## Platelet-activating factor acetylhydrolase IB subunit alpha (Pafah1b1) in Cricetulus griseus

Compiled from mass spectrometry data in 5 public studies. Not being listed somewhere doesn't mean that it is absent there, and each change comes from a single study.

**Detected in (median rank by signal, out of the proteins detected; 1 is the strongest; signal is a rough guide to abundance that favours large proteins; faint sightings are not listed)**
- CHO-K1 cells — #920 of 4400 (3 studies, 840 to 970)
- V79 cells — #740 of 2200 (1 study)
- CHO-K1GS cells — #2200 of 4700 (1 study)

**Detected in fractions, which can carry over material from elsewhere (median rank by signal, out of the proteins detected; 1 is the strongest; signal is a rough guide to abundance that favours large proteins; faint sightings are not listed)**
- CHO cells, subcellular fractions pooled — #1200 of 4600 (1 study)